# Amino acids and NAD cofactors in Escherichia coli K-12 MG1655 growing anaerobically on glucose

Wild-type Escherichia coli K-12 MG1655 was grown in a bioreactor without oxygen in M9 minimal medium with glucose and sampled in exponential phase. Under these conditions the cells ferment glucose. A targeted panel of amino acids and the cofactors NAD+ and NADPH was extracted with methanol, chloroform and water and quantified by liquid chromatography–mass spectrometry against 13C-labelled internal standards.

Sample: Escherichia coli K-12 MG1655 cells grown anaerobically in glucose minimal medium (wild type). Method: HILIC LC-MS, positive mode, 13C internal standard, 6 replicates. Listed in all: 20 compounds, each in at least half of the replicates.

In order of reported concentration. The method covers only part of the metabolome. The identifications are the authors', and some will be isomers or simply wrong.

1. Glutamic acid
2. Alanine
3. Lysine
4. NAD+
5. Glycine
6. Serine
7. Valine
8. Leucine
9. Arginine
10. Threonine
11. Methionine
12. Aspartic acid
13. Tyrosine
14. Glutamine
15. Proline
16. Histidine
17. Phenylalanine
18. NADPH
19. Asparagine
20. Tryptophan

Glutamate leads the panel, consistent with its usual role as the main intracellular nitrogen carrier and counter-ion in E. coli, and alanine follows closely. This is a targeted set of twenty compounds, not a full metabolome. The six replicates come from three cultures, each measured twice.